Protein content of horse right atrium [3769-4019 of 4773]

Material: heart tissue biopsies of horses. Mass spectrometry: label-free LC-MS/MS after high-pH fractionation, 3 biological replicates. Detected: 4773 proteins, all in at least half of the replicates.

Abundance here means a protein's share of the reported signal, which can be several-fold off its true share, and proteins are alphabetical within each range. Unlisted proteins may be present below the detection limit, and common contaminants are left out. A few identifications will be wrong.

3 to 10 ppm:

| Gene | Description |
| --- | --- |
| ABLIM2 | actin binding LIM protein family, member 2 |
| ADAM17 | ADAM metallopeptidase domain 17 |
| ADCK5 | aarF domain containing kinase 5 |
| ADCY6 | adenylate cyclase 6 |
| ADD2 | adducin 2 (beta) |
| AIF1 | allograft inflammatory factor 1 |
| AMPD2 | adenosine monophosphate deaminase 2 |
| ANKLE2 | ankyrin repeat and LEM domain containing 2 |
| ANKRD2 | ankyrin repeat domain 2 (stretch responsive muscle) |
| AP3S1 | adaptor-related protein complex 3, sigma 1 subunit |
| ARF6 | ADP-ribosylation factor 6 |
| ARHGEF10L | Rho guanine nucleotide exchange factor (GEF) 10-like |
| ATG16L1 | autophagy related 16-like 1 (S. cerevisiae) |
| ATP1B2 | ATPase, Na+/K+ transporting, beta 2 polypeptide |
| ATP1B3 | ATPase, Na+/K+ transporting, beta 3 polypeptide |
| ATP7A | Uncharacterized protein |
| ATP8A1 | ATPase, aminophospholipid transporter (APLT), class I, type 8A, member 1 |
| B3GAT3 | beta-1,3-glucuronyltransferase 3 |
| BAX | BCL2-associated X protein |
| BCAR1 | breast cancer anti-estrogen resistance 1 |
| BCCIP | BRCA2 and CDKN1A interacting protein |
| BCL2L1 | BCL2-like 1 |
| BLOC1S1 | biogenesis of lysosomal organelles complex-1, subunit 1 |
| C10orf32 | Uncharacterized protein |
| C12orf45 | chromosome 12 open reading frame 45 |
| C16orf58 | chromosome 16 open reading frame 58 |
| C1orf21 | chromosome 1 open reading frame 21 |
| C2orf69 | chromosome 2 open reading frame 69 |
| C6orf108 | 2-deoxynucleoside 5-phosphate N-hydrolase 1 |
| CADM1 | cell adhesion molecule 1 |
| CAMK1D | calcium/calmodulin-dependent protein kinase ID |
| CAPS | calcyphosine |
| CASKIN2 | CASK interacting protein 2 |
| CCZ1 | Uncharacterized protein |
| CD163 | CD163 molecule |
| CDC42EP4 | CDC42 effector protein (Rho GTPase binding) 4 |
| CENPF | centromere protein F, 350/400kDa |
| CFDP1 | craniofacial development protein 1 |
| CFHR5 | Uncharacterized protein |
| CHCHD4 | coiled-coil-helix-coiled-coil-helix domain containing 4 |
| CHD3 | chromodomain helicase DNA binding protein 3 |
| CHMP4A | charged multivesicular body protein 4A |
| CLIC2 | chloride intracellular channel 2 |
| COL3A1 | collagen, type III, alpha 1 |
| COL4A2 | collagen, type IV, alpha 2 |
| COMMD7 | COMM domain containing 7 |
| COX19 | cytochrome c oxidase assembly homolog 19 (S. cerevisiae) |
| CREB1 | Uncharacterized protein |
| CRELD1 | cysteine-rich with EGF-like domains 1 |
| CRMP1 | collapsin response mediator protein 1 |
| CSF1R | Equus caballus colony stimulating factor 1 receptor (CSF1R), mRNA. |
| CTBP2 | C-terminal binding protein 2 |
| CTSF | cathepsin F |
| CYP1B1 | cytochrome P450, family 1, subfamily B, polypeptide 1 |
| DAD1 | defender against cell death 1 |
| DCUN1D2 | DCN1, defective in cullin neddylation 1, domain containing 2 |
| DHX9 | Uncharacterized protein |
| DOCK1 | Uncharacterized protein |
| DPM1 | dolichyl-phosphate mannosyltransferase polypeptide 1, catalytic subunit |
| DR1 | down-regulator of transcription 1, TBP-binding (negative cofactor 2) |
| DTX3L | deltex 3 like, E3 ubiquitin ligase |
| EBF2 | early B-cell factor 2 |
| ECE1 | endothelin converting enzyme 1 |
| EGFR | epidermal growth factor receptor |
| EIF2C3 | argonaute RISC catalytic component 3 |
| EMC4 | ER membrane protein complex subunit 4 |
| ENSECAG00000001747 | Uncharacterized protein |
| ENSECAG00000004993 | Uncharacterized protein |
| ENSECAG00000006082 | Uncharacterized protein |
| ENSECAG00000006668 | Uncharacterized protein |
| ENSECAG00000021220 | Uncharacterized protein |
| ENSECAG00000022459 | UPF0235 protein C15orf40-like protein |
| EPHA4 | EPH receptor A4 |
| EPM2A | epilepsy, progressive myoclonus type 2A, Lafora disease (laforin) |
| FAAH | fatty acid amide hydrolase |
| FAM26E | family with sequence similarity 26, member E |
| FAM3C | family with sequence similarity 3, member C |
| FAM96B | Equus caballus family with sequence similarity 96, member B (FAM96B), mRNA. |
| FBXO3 | F-box protein 3 |
| FGD5 | FYVE, RhoGEF and PH domain containing 5 |
| FNBP1 | formin binding protein 1 |
| FUCA1 | fucosidase, alpha-L- 1, tissue |
| GATAD2B | GATA zinc finger domain containing 2B |
| GBF1 | golgi brefeldin A resistant guanine nucleotide exchange factor 1 |
| GGACT | gamma-glutamylamine cyclotransferase |
| GHDC | GH3 domain containing |
| GKAP1 | G kinase anchoring protein 1 |
| GLA | galactosidase, alpha |
| GLRX2 | glutaredoxin 2 |
| GNAI1 | guanine nucleotide binding protein (G protein), alpha inhibiting activity polypeptide 1 |
| GNPAT | glyceronephosphate O-acyltransferase |
| GPAT3 | 1-acylglycerol-3-phosphate O-acyltransferase 9 |
| GPC4 | glypican 4 |
| GPT | glutamic-pyruvate transaminase (alanine aminotransferase) |
| GUF1 | GUF1 GTPase homolog (S. cerevisiae) |
| GULP1 | GULP, engulfment adaptor PTB domain containing 1 |
| HACD1 | protein tyrosine phosphatase-like (proline instead of catalytic arginine), member A |
| HAGHL | hydroxyacylglutathione hydrolase-like |
| HDHD3 | haloacid dehalogenase-like hydrolase domain containing 3 |
| HEXB | hexosaminidase B (beta polypeptide) |
| HEXIM1 | hexamethylene bis-acetamide inducible 1 |
| HYKK | hydroxylysine kinase |
| IMPAD1 | inositol monophosphatase domain containing 1 |
| ITSN2 | intersectin 2 |
| KCMF1 | potassium channel modulatory factor 1 |
| KCTD10 | potassium channel tetramerization domain containing 10 |
| KIAA0754 | Uncharacterized protein |
| KIAA1468 |  |
| L3HYPDH | L-3-hydroxyproline dehydratase (trans-) |
| LARP4 | La ribonucleoprotein domain family, member 4 |
| LARP6 | La ribonucleoprotein domain family, member 6 |
| LIN7B | lin-7 homolog B (C. elegans) |
| LIPE | lipase, hormone-sensitive |
| LMF2 | lipase maturation factor 2 |
| LPAR1 | lysophosphatidic acid receptor 1 |
| LPCAT1 | lysophosphatidylcholine acyltransferase 1 |
| LPL | Uncharacterized protein |
| LRIG1 | leucine-rich repeats and immunoglobulin-like domains 1 |
| LUC7L3 | LUC7-like 3 (S. cerevisiae) |
| MAP7D3 | MAP7 domain containing 3 |
| MAPK8IP3 | mitogen-activated protein kinase 8 interacting protein 3 |
| MAST4 | microtubule associated serine/threonine kinase family member 4 |
| MCC | mutated in colorectal cancers |
| MICAL1 | microtubule associated monooxygenase, calponin and LIM domain containing 1 |
| MICU1 | mitochondrial calcium uptake 1 |
| MIEF2 | mitochondrial elongation factor 2 |
| MIF4GD | MIF4G domain containing |
| MPRIP | myosin phosphatase Rho interacting protein |
| MPZL1 | myelin protein zero-like 1 |
| MRE11 | MRE11 meiotic recombination 11 homolog A (S. cerevisiae) |
| MRPL52 | mitochondrial ribosomal protein L52 |
| MRS2 | MRS2 magnesium transporter |
| MSRB1 | Equus caballus methionine sulfoxide reductase B1 (SEPX1), mRNA. |
| MVB12A | multivesicular body subunit 12A |
| NCK2 | NCK adaptor protein 2 |
| NELFA | negative elongation factor complex member A |
| NEMF | nuclear export mediator factor |
| NME4 | NME/NM23 nucleoside diphosphate kinase 4 |
| NTAN1 | N-terminal asparagine amidase |
| NUP58 | nucleoporin like 1 |
| OGFOD2 | 2-oxoglutarate and iron-dependent oxygenase domain containing 2 |
| OMA1 | OMA1 zinc metallopeptidase |
| OTUD7B | OTU deubiquitinase 7B |
| PAIP1 | poly(A) binding protein interacting protein 1 |
| PAPLN | papilin, proteoglycan-like sulfated glycoprotein |
| PC | Pyruvate carboxylase |
| PCDH17 | protocadherin 17 |
| PCM1 | pericentriolar material 1 |
| PDIA5 | protein disulfide isomerase family A, member 5 |
| PDXP | pyridoxal (pyridoxine, vitamin B6) phosphatase |
| PIH1D1 | PIH1 domain containing 1 |
| PIK3R4 | Uncharacterized protein |
| PLXNA1 | plexin A1 |
| PLXND1 | plexin D1 |
| POGLUT1 | protein O-glucosyltransferase 1 |
| POLR2A | polymerase (RNA) II (DNA directed) polypeptide A, 220kDa |
| POLR2H | polymerase (RNA) II (DNA directed) polypeptide H |
| PPIC | peptidylprolyl isomerase C (cyclophilin C) |
| PPM1E | protein phosphatase, Mg2+/Mn2+ dependent, 1E |
| PPP1R21 | protein phosphatase 1, regulatory subunit 21 |
| PPP1R8 | protein phosphatase 1, regulatory subunit 8 |
| PQBP1 | polyglutamine binding protein 1 |
| PRPF4 | pre-mRNA processing factor 4 |
| PRRC1 | proline-rich coiled-coil 1 |
| PSMB9 | proteasome (prosome, macropain) subunit, beta type, 9 |
| PSME4 | proteasome (prosome, macropain) activator subunit 4 |
| PTDSS2 | phosphatidylserine synthase 2 |
| PTK7 | protein tyrosine kinase 7 |
| PTPRG | protein tyrosine phosphatase, receptor type, G |
| PTPRM | protein tyrosine phosphatase, receptor type, M |
| PTPRZ1 | protein tyrosine phosphatase, receptor-type, Z polypeptide 1 |
| QSOX1 | quiescin Q6 sulfhydryl oxidase 1 |
| QTRT1 | queuine tRNA-ribosyltransferase 1 |
| R3HCC1 | R3H domain and coiled-coil containing 1 |
| R3HDM2 | Uncharacterized protein |
| RAB3GAP2 | RAB3 GTPase activating protein subunit 2 (non-catalytic) |
| RAB4A | RAB4A, member RAS oncogene family |
| RAD21 | Uncharacterized protein |
| RAE1 | ribonucleic acid export 1 |
| RANBP10 | RAN binding protein 10 |
| RECK | reversion-inducing-cysteine-rich protein with kazal motifs |
| RENBP | renin binding protein |
| REPS2 | RALBP1 associated Eps domain containing 2 |
| RINT1 | RAD50 interactor 1 |
| RMDN1 | regulator of microtubule dynamics 1 |
| RNMT | RNA (guanine-7-) methyltransferase |
| RPTOR | regulatory associated protein of MTOR, complex 1 |
| RUFY2 | RUN and FYVE domain containing 2 |
| SAMD4A | sterile alpha motif domain containing 4A |
| SCAPER | S-phase cyclin A-associated protein in the ER |
| SCN7A | sodium channel, voltage-gated, type VII, alpha subunit |
| SDF2 | stromal cell-derived factor 2 |
| SDHAF1 | succinate dehydrogenase complex assembly factor 1 |
| SEC11A | SEC11 homolog A (S. cerevisiae) |
| SEC24D | SEC24 family member D |
| SELENOS | Equus caballus selenoprotein S (SELS), mRNA. |
| SEPHS2 | Equus caballus selenophosphate synthetase 2 (SEPHS2), mRNA. |
| SERAC1 | serine active site containing 1 |
| SHOC2 | soc-2 suppressor of clear homolog (C. elegans) |
| SIN3A | SIN3 transcription regulator family member A |
| SIPA1 | signal-induced proliferation-associated 1 |
| SIRT4 | sirtuin 4 |
| SLC12A4 | Uncharacterized protein |
| SLC25A42 | solute carrier family 25, member 42 |
| SLC39A14 | solute carrier family 39 (zinc transporter), member 14 |
| SLC3A2 | solute carrier family 3 (amino acid transporter heavy chain), member 2 |
| SLC41A3 | solute carrier family 41, member 3 |
| SMCHD1 | Uncharacterized protein |
| SNAP25 | synaptosomal-associated protein, 25kDa |
| SNX13 | sorting nexin 13 |
| SPECC1 | sperm antigen with calponin homology and coiled-coil domains 1 |
| SREK1 | splicing regulatory glutamine/lysine-rich protein 1 |
| SRSF5 | serine/arginine-rich splicing factor 5 |
| STK24 | serine/threonine kinase 24 |
| STK38 | serine/threonine kinase 38 |
| STK39 | serine threonine kinase 39 |
| STRIP1 | striatin interacting protein 1 |
| STRN4 | striatin, calmodulin binding protein 4 |
| STX1B | syntaxin 1B |
| SYMPK | symplekin |
| TAOK2 | TAO kinase 2 |
| TATDN3 | TatD DNase domain containing 3 |
| TES | testis derived transcript (3 LIM domains) |
| TIA1 | TIA1 cytotoxic granule-associated RNA binding protein |
| TIMP3 | Equus caballus TIMP metallopeptidase inhibitor 3 (TIMP3), mRNA. |
| TINAGL1 | tubulointerstitial nephritis antigen-like 1 |
| TK2 | thymidine kinase 2, mitochondrial |
| TM9SF3 | transmembrane 9 superfamily member 3 |
| TMTC3 | transmembrane and tetratricopeptide repeat containing 3 |
| TOP1 | topoisomerase (DNA) I |
| TOR1B | torsin family 1, member B (torsin B) |
| TP53BP2 | tumor protein p53 binding protein 2 |
| TRAPPC4 | trafficking protein particle complex 4 |
| TRMT5 | tRNA methyltransferase 5 |
| TSC22D3 | TSC22 domain family, member 3 |
| TTC7B | tetratricopeptide repeat domain 7B |
| TXNRD3 | Uncharacterized protein |
| UBE2G1 | ubiquitin-conjugating enzyme E2G 1 |
| UBTF | upstream binding transcription factor, RNA polymerase I |
| UBXN7 | UBX domain protein 7 |
| UFSP2 | UFM1-specific peptidase 2 |
| ULK3 | unc-51 like kinase 3 |
| USP19 | ubiquitin specific peptidase 19 |
| VPS18 | vacuolar protein sorting 18 homolog (S. cerevisiae) |
| VPS33B | vacuolar protein sorting 33 homolog B (yeast) |
| VPS41 | vacuolar protein sorting 41 homolog (S. cerevisiae) |
| WASHC4 |  |
| WDR45B | WD repeat domain 45B |
| WDR91 | WD repeat domain 91 |
| XIAP | baculoviral IAP repeat containing 8 |
| YLPM1 | YLP motif containing 1 |